ies4 (INO80 complex subunit 4), Schizosaccharomyces pombe

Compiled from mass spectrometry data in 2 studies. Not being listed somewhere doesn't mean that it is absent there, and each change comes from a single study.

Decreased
- phosphate starvation for 12 h vs phosphate-replete medium, in culture medium of Schizosaccharomyces pombe cells grown in defined synthetic medium for 12 h: 1.8× (n=3)

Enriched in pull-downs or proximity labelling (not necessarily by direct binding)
- GFP-CENP-A (Cnp1) pull-down vs untagged control, in anti-GFP pull-downs of MNase-solubilized chromatin from fission yeast cells: 95× (n=4)
- Hap2-GFP pull-down vs untagged control, in anti-GFP pull-downs from fission yeast cells: 16000× (n=3)